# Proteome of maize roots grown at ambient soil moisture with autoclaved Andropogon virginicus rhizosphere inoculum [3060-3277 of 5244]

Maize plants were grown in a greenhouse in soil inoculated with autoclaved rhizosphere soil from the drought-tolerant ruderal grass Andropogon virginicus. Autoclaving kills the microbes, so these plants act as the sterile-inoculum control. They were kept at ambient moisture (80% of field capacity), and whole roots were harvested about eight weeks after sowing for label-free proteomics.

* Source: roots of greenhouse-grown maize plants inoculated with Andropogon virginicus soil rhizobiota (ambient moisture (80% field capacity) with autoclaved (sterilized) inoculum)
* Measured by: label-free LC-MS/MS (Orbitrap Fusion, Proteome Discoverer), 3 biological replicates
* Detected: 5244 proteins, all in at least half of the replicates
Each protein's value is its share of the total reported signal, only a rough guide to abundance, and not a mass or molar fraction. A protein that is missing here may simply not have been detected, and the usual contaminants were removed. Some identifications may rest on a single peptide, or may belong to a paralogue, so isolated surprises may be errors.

3060. ZEAMMB73_Zm00001d046569, submitted name: Protein kinase superfamily protein with octicosapeptide/Phox/Bem1p domain: 18 ppm
3061. LOC100282547, submitted name: 60S ribosomal protein L33-B: 18 ppm
3062. CYP84A1_0, submitted name: Cytochrome P450 84A1: 18 ppm
3063. APS1_3, submitted name: Acid phosphatase 1: 18 ppm
3064. LOC100384252, Endoplasmic reticulum transmembrane protein: 17 ppm
3065. A0A3L6DS57, submitted name: DNA-directed RNA polymerases II and IV subunit 5A: 17 ppm
3066. LOC100272371, Isocitrate dehydrogenase: 17 ppm
3067. LOC100194303, submitted name: Putative nucleolin-like family protein: 17 ppm
3068. ZEAMMB73_Zm00001d002257, Autophagy-related protein: 17 ppm
3069. TRAPPC2_1, submitted name: Trafficking protein particle complex subunit 2: 17 ppm
3070. Zm00014a_022007, CHCH domain-containing protein: 17 ppm
3071. LOC100284775, submitted name: Isopenicillin N epimerase: 17 ppm
3072. LOC103644195, submitted name: AAA-ATPase ASD mitochondrial: 17 ppm
3073. ZEAMMB73_Zm00001d054105, UMP pyrophosphorylase: 17 ppm
3074. ZEAMMB73_Zm00001d008731, submitted name: Alba DNA/RNA-binding protein: 17 ppm
3075. cc7, submitted name: Putative cystatin: 17 ppm
3076. CXE8_1, submitted name: Putative carboxylesterase 8: 17 ppm
3077. WDL4_3, submitted name: Protein WVD2-like 4: 17 ppm
3078. ZEAMMB73_Zm00001d023715, submitted name: Melibiase family protein: 17 ppm
3079. RPS9C_3, 30S ribosomal protein S4, chloroplastic: 17 ppm
3080. UGT73C5_2, Glycosyltransferase: 17 ppm
3081. Zm00014a_036584, Palmitoyl-protein thioesterase 1: 17 ppm
3082. ZEAMMB73_Zm00001d032441, submitted name: Tetratricopeptide repeat (TPR)-like superfamily protein: 17 ppm
3083. LOC100282067, Aspergillus nuclease S(1): 17 ppm
3084. B6UG09, Cytochrome c oxidase subunit 6a, mitochondrial: 17 ppm
3085. ZEAMMB73_Zm00001d024212, Diacylglycerol kinase: 17 ppm
3086. Zm00014a_000811, Mevalonate kinase: 17 ppm
3087. B6TR92, Glutathione peroxidase: 17 ppm
3088. ZEAMMB73_Zm00001d008345, Importin subunit alpha: 17 ppm
3089. At4g27520_3, submitted name: Early nodulin-like protein 2: 17 ppm
3090. B6T5B2, submitted name: CHCH domain containing protein: 17 ppm
3091. LOC103625778, DNA topoisomerase (ATP-hydrolyzing): 17 ppm
3092. LOC100279265, submitted name: Dcp1-like decapping family protein: 17 ppm
3093. LOC100279274, Protein kinase domain-containing protein: 17 ppm
3094. LOC100273219, CS domain-containing protein: 17 ppm
3095. LOC100284627, submitted name: PP2A regulatory subunit TAP46: 17 ppm
3096. B4FYP5, Peptidase A1 domain-containing protein: 17 ppm
3097. ZEAMMB73_Zm00001d033279, submitted name: Leucine-rich repeat extensin-like protein 6: 17 ppm
3098. DIR1_4, Dirigent protein: 17 ppm
3099. At1g60070_1, submitted name: AP-1 complex subunit gamma-2: 17 ppm
3100. ZEAMMB73_Zm00001d038570, Transcription elongation factor spt6: 17 ppm
3101. LOC100273608, submitted name: D-2-hydroxyglutarate dehydrogenase mitochondrial: 17 ppm
3102. Zm00014a_000023, VIP1 protein: 17 ppm
3103. ZEAMMB73_Zm00001d029174, submitted name: Nucleolar protein NOP56-like protein: 17 ppm
3104. SYP123, submitted name: Syntaxin-123: 17 ppm
3105. LOC100191365, Pyruvate kinase: 17 ppm
3106. At3g03920_2, H/ACA ribonucleoprotein complex subunit: 17 ppm
3107. ZEAMMB73_Zm00001d038196, Beta-hexosaminidase: 17 ppm
3108. C0PAR7, NADH dehydrogenase [ubiquinone] iron-sulfur protein 4, mitochondrial: 17 ppm
3109. ZEAMMB73_Zm00001d003423, submitted name: Arsenical pump-driving ATPase: 17 ppm
3110. LOC100191462, submitted name: UBP1-associated protein 2A: 17 ppm
3111. ZEAMMB73_Zm00001d027557, submitted name: Glutathione transferase31: 17 ppm
3112. At5g26710_0, Glutamyl-tRNA synthetase: 17 ppm
3113. B6T554, submitted name: Peptidase family M48 containing protein: 17 ppm
3114. Zm00014a_039243, Uncharacterized protein: 17 ppm
3115. LOC100281442, TPR_REGION domain-containing protein: 17 ppm
3116. LOC118476916, Nuclear pore complex protein NUP43: 17 ppm
3117. ZEAMMB73_Zm00001d045154, submitted name: Putative clathrin assembly protein: 17 ppm
3118. UGT89B1, submitted name: UDP-glycosyltransferase 89B1: 17 ppm
3119. LOC100191841, Isocitrate dehydrogenase: 17 ppm
3120. ZEAMMB73_Zm00001d037100, submitted name: ARM repeat superfamily protein: 17 ppm
3121. LOC100275408, NAD(P)H dehydrogenase (quinone): 17 ppm
3122. CYP93A1_1, submitted name: 3,9-dihydroxypterocarpan 6A-monooxygenase: 17 ppm
3123. A0A3L6G8W5, submitted name: Trafficking protein particle complex subunit 6B: 17 ppm
3124. Os05g0555600, submitted name: Glutamate synthase 2: 16 ppm
3125. lim1, submitted name: LIM transcription factor homolog: 16 ppm
3126. Zm00014a_010234, submitted name: Poly(U)-specific endoribonuclease-B: 16 ppm
3127. LOCLOC100216616, submitted name: Transmembrane emp24 domain-containing protein p24beta3: 16 ppm
3128. A0A5C0T837, Guanosine nucleotide diphosphate dissociation inhibitor: 16 ppm
3129. ZEAMMB73_Zm00001d034954, submitted name: Pleckstrin homology (PH) domain-containing protein: 16 ppm
3130. B6SMC1, Thioredoxin: 16 ppm
3131. LOC103636584, submitted name: Methylesterase 3: 16 ppm
3132. B6UC67, submitted name: UDP-sugar pyrophospharylase: 16 ppm
3133. LOC100382548, Cupin_5 domain-containing protein: 16 ppm
3134. CAP1_1, submitted name: Cyclase-associated protein 1: 16 ppm
3135. LOC100216558, submitted name: Leucine-rich repeat (LRR) family protein: 16 ppm
3136. LOC100282413, submitted name: NAD(P)-binding Rossmann-fold superfamily protein: 16 ppm
3137. ZEAMMB73_Zm00001d004119, submitted name: DnaJ protein ERDJ2A: 16 ppm
3138. ZEAMMB73_Zm00001d005396, submitted name: ORMDL family protein: 16 ppm
3139. B6UGR7, submitted name: ADP-ribosylation factor-like protein 5A: 16 ppm
3140. PHT1-8_0, H(+)/Pi cotransporter: 16 ppm
3141. LOC103637660, submitted name: ARF guanine-nucleotide exchange factor GNOM: 16 ppm
3142. LOC100274472, submitted name: Glutamate-oxaloacetate transaminase5: 16 ppm
3143. G1L7_0, submitted name: Protein G1-like7: 16 ppm
3144. C4IZU5, Non-specific serine/threonine protein kinase: 16 ppm
3145. ZEAMMB73_Zm00001d012068, submitted name: Putative cystatin: 16 ppm
3146. P4H7, Procollagen-proline 4-dioxygenase: 16 ppm
3147. ZEAMMB73_Zm00001d005732, Ubiquitin receptor RAD23: 16 ppm
3148. Zm00014a_034187, submitted name: Annexin D4: 16 ppm
3149. B6UHB6, submitted name: Histone H1: 16 ppm
3150. A0A3L6E855, submitted name: 60S ribosomal protein L9: 16 ppm
3151. LOC100279587, Phosphotransferase: 16 ppm
3152. LOC100280015, Peptidyl-prolyl cis-trans isomerase: 16 ppm
3153. CYP93A1_2, submitted name: 3,9-dihydroxypterocarpan 6A-monooxygenase: 16 ppm
3154. ZEAMMB73_Zm00001d043650, submitted name: Tryptophan aminotransferase-related protein 4: 16 ppm
3155. LOC100216685, submitted name: Alanine aminotransferase5: 16 ppm
3156. LOC100283585, submitted name: DnaJ protein: 16 ppm
3157. LOC100283204, submitted name: Galactose-1-phosphate uridyl transferase-like protein: 16 ppm
3158. LOC542320, Chlorophyll a-b binding protein, chloroplastic: 16 ppm
3159. Os04g0665700_0, submitted name: Zinc finger CCCH domain-containing protein 31: 16 ppm
3160. LOC100383593, submitted name: Putative glucan 13-alpha-glucosidase: 16 ppm
3161. ZEAMMB73_Zm00001d028474, Beta-galactosidase: 16 ppm
3162. A0A3L6FZV1, submitted name: Transcription factor VIP1: 16 ppm
3163. ZEAMMB73_Zm00001d025185, Eukaryotic translation initiation factor 3 subunit H: 16 ppm
3164. LOC103640662, submitted name: Glycoprotein: 16 ppm
3165. LOC103633384, submitted name: NAD(P)-binding Rossmann-fold superfamily protein: 16 ppm
3166. SABP2_3, submitted name: Salicylic acid-binding protein 2: 16 ppm
3167. A0A3L6G8Q5, submitted name: WEB family protein: 16 ppm
3168. LOC100279713, Neutral ceramidase: 16 ppm
3169. LOC100274612, Uncharacterized protein: 16 ppm
3170. A0A1X7YET4, ACT domain-containing protein: 16 ppm
3171. LOC100282236, submitted name: Putative aminotransferase class III superfamily protein: 16 ppm
3172. ZEAMMB73_Zm00001d022625, submitted name: Synaptotagmin-2: 16 ppm
3173. APS2, Sulfate adenylyltransferase: 16 ppm
3174. LOC103635511, Uncharacterized protein: 16 ppm
3175. NAA25, submitted name: N-terminal acetyltransferase B complex auxiliary subunit NAA25: 16 ppm
3176. P4H3_2, submitted name: Putative prolyl 4-hydroxylase 3: 16 ppm
3177. LOC103639569, submitted name: Cell division control protein 48 homolog D: 16 ppm
3178. LOC542226, submitted name: Calcium dependent protein kinase3: 16 ppm
3179. ZEAMMB73_Zm00001d029782, submitted name: Ubiquitin domain-containing protein DSK2b: 16 ppm
3180. OEP64, submitted name: Outer envelope protein 64, chloroplastic: 16 ppm
3181. LOC103643403, Trafficking protein particle complex subunit 13: 16 ppm
3182. LOC100382315, Receptor-like serine/threonine-protein kinase: 16 ppm
3183. Zm00014a_021299, submitted name: Dihydropyrimidinase: 16 ppm
3184. B6SKL0, submitted name: Pyrophosphate--fructose 6-phosphate 1-phosphotransferase: 16 ppm
3185. B6TWI8, submitted name: Early nodulin-like protein 3: 16 ppm
3186. A0A3L6ESZ1, submitted name: Outer envelope pore protein 16-3, chloroplastic/mitochondrial: 16 ppm
3187. B6TWH2, Inorganic diphosphatase: 16 ppm
3188. ZEAMMB73_Zm00001d045509, submitted name: Nuclear speckle RNA-binding protein A: 16 ppm
3189. Zm00014a_015997, submitted name: Signal recognition particle receptor subunit alpha: 16 ppm
3190. ZEAMMB73_Zm00001d013290, submitted name: Transmembrane emp24 domain-containing protein p24beta3: 16 ppm
3191. B6TKL4, submitted name: CHY1: 16 ppm
3192. Sf3a2, submitted name: Splicing factor 3A subunit 2: 16 ppm
3193. ZEAMMB73_Zm00001d048890, Acyl-coenzyme A oxidase: 16 ppm
3194. Zm00014a_011088, submitted name: Histone deacetylase HDT2: 15 ppm
3195. ZEAMMB73_Zm00001d006602, submitted name: Putative ADP-ribosylation factor GTPase-activating protein AGD5: 15 ppm
3196. ZEAMMB73_Zm00001d039653, submitted name: Multidrug resistance associated protein7: 15 ppm
3197. RBOHC, submitted name: Respiratory burst oxidase C: 15 ppm
3198. ZEAMMB73_Zm00001d002585, Prolyl-tRNA synthetase: 15 ppm
3199. LOC100194270, submitted name: ABC transporter B family member 21: 15 ppm
3200. Os06g0143900_4, submitted name: Coatomer subunit beta'-1: 15 ppm
3201. FHIT, Bis(5'-adenosyl)-triphosphatase: 15 ppm
3202. ZEAMMB73_Zm00001d044442, submitted name: ABC transporter G family member 40: 15 ppm
3203. Cht11_0, Chitinase: 15 ppm
3204. Os01g0963400, submitted name: Thioredoxin Y, chloroplastic: 15 ppm
3205. B7ZZZ8, Transmembrane protein 70, mitochondrial: 15 ppm
3206. ESRP2_0, submitted name: Epithelial splicing regulatory protein 2: 15 ppm
3207. ZEAMMB73_Zm00001d002292, submitted name: NAD(P)-binding Rossmann-fold superfamily protein: 15 ppm
3208. LOC100281549, submitted name: Long chain base biosynthesis protein 1: 15 ppm
3209. ZEAMMB73_Zm00001d022335, submitted name: Tetratricopeptide repeat (TPR)-like superfamily protein: 15 ppm
3210. B8A2Q8, LysM domain-containing protein: 15 ppm
3211. LOC103647632, submitted name: DUF674 family protein: 15 ppm
3212. LOC100383424, submitted name: TIM-barrel signal transduction protein isoform 2: 15 ppm
3213. LOC100194143, submitted name: Tetratricopeptide repeat (TPR)-like superfamily protein: 15 ppm
3214. ZEAMMB73_Zm00001d011595, submitted name: Two pore calcium channel protein 1: 15 ppm
3215. LOC100382927, submitted name: Nuclear transport factor 2 (NTF2) family protein with RNA binding (RRM-RBD-RNP motifs) domain: 15 ppm
3216. LOC100282564, submitted name: Nascent polypeptide-associated complex alpha subunit-like protein: 15 ppm
3217. LOC100381912, submitted name: Glycine-rich RNA-binding protein RZ1C: 15 ppm
3218. ts1, Lipoxygenase: 15 ppm
3219. TON1B_0, submitted name: Protein TONNEAU 1b: 15 ppm
3220. A0A317YK48, submitted name: Protein DGS1, mitochondrial: 15 ppm
3221. OsI_031067_0, Probable 6-phosphogluconolactonase: 15 ppm
3222. ZEAMMB73_Zm00001d011177, submitted name: Vacuolar protein-sorting protein 33: 15 ppm
3223. ZEAMMB73_Zm00001d017204, submitted name: Adenine phosphoribosyltransferase 2: 15 ppm
3224. LOC103635404, submitted name: Putative calcium-dependent protein kinase family protein: 15 ppm
3225. LOC100273401, Germin-like protein: 15 ppm
3226. B4FP22, Glycosyltransferase: 15 ppm
3227. LOC100276139, submitted name: Complex I subunit: 15 ppm
3228. HGH1, Protein HGH1 homolog: 15 ppm
3229. B6SMR6, submitted name: UV-induced protein uvi31: 15 ppm
3230. Zm00014a_041085, Expp1 protein: 15 ppm
3231. LOC100856942, submitted name: Thioredoxin: 15 ppm
3232. MSRB5.2, Peptide-methionine (R)-S-oxide reductase: 15 ppm
3233. A0A3L6FW87, submitted name: Tuliposide A-converting enzyme 1, chloroplastic: 15 ppm
3234. Zm00014a_010246, submitted name: WD repeat-containing protein 48: 15 ppm
3235. MED6, Mediator of RNA polymerase II transcription subunit 6: 15 ppm
3236. LOC100191917, Glycosyltransferase: 15 ppm
3237. LOC100282520, submitted name: ER6 protein: 15 ppm
3238. ABCC2_1, submitted name: ABC transporter C family member 2: 15 ppm
3239. LOC103627881, Diphthamide synthase: 15 ppm
3240. B6TZF0, submitted name: Glutamate-rich WD repeat-containing protein 1: 15 ppm
3241. LOC100284961, submitted name: VAMP protein SEC22: 15 ppm
3242. ZEAMMB73_Zm00001d043519, submitted name: Peptidase M28 family protein: 15 ppm
3243. B6SVK2, Carbonic anhydrase: 15 ppm
3244. Zm00014a_043223, Pyruvate kinase: 15 ppm
3245. COPT5.1_0, Copper transporter: 15 ppm
3246. CXE2_1, submitted name: Putative carboxylesterase 2: 15 ppm
3247. Os04g0533500, submitted name: Putative ascorbate-specific transmembrane electron transporter 2: 15 ppm
3248. LOC100191605, submitted name: Metallo-hydrolase/oxidoreductase superfamily protein: 15 ppm
3249. LOC100282808, submitted name: PITH domain-containing protein: 15 ppm
3250. ZEAMMB73_Zm00001d018567, submitted name: Protein ELC-like: 15 ppm
3251. CCT8_1, CCT-theta: 15 ppm
3252. LOC100217206, Peroxygenase 4: 15 ppm
3253. LOC100273101, Serine/threonine-protein phosphatase: 15 ppm
3254. Zm00014a_033771, submitted name: Serine/threonine-protein kinase EDR1: 15 ppm
3255. C0PMF6, 4-hydroxyphenylpyruvate dioxygenase: 15 ppm
3256. FDX3_1, submitted name: Ferredoxin-3, chloroplastic: 15 ppm
3257. A0A3L6G5K1, submitted name: Putative NAD(P)H-dependent oxidoreductase 1: 15 ppm
3258. Q41759, BURP domain-containing protein: 15 ppm
3259. ZEAMMB73_Zm00001d052108, UMP-CMP kinase: 15 ppm
3260. At5g56590_5, Glucan endo-1,3-beta-D-glucosidase: 15 ppm
3261. LOC100281981, submitted name: Pre-mRNA branch site p14-like protein: 15 ppm
3262. At5g01750_1, submitted name: Protein LURP-one-related 15: 15 ppm
3263. SGS3_6, submitted name: Suppressor of gene silencing 3: 15 ppm
3264. A0A3L6FSJ6, submitted name: N-terminal acetyltransferase A complex catalytic subunit NAA10: 15 ppm
3265. ZEAMMB73_Zm00001d053894, submitted name: ILITYHIA: 15 ppm
3266. ZEAMMB73_Zm00001d049192, submitted name: Chaperone protein dnaJ-related: 15 ppm
3267. ZEAMMB73_Zm00001d024951, submitted name: Mitochondrial uncoupling protein 1: 15 ppm
3268. ZEAMMB73_Zm00001d047534, submitted name: ABC transporter E family member 2: 15 ppm
3269. ZEAMMB73_Zm00001d042535, submitted name: Selenoprotein family protein: 14 ppm
3270. ZEAMMB73_Zm00001d028490, submitted name: ERAD-associated E3 ubiquitin-protein ligase component HRD3A: 14 ppm
3271. ZEAMMB73_Zm00001d032776, submitted name: Cellulose synthase10: 14 ppm
3272. LOC542499, Serine O-acetyltransferase: 14 ppm
3273. LOC100384840, Coatomer subunit beta: 14 ppm
3274. Ccdc12, submitted name: Coiled-coil domain-containing protein 12: 14 ppm
3275. LOC100280362, submitted name: Alpha/beta-Hydrolases superfamily protein: 14 ppm
3276. LOC103650584, submitted name: Cofactor-independent phosphoglycerate mutase: 14 ppm
3277. LOC100273146, submitted name: ABC transporter I family member 6 chloroplastic: 14 ppm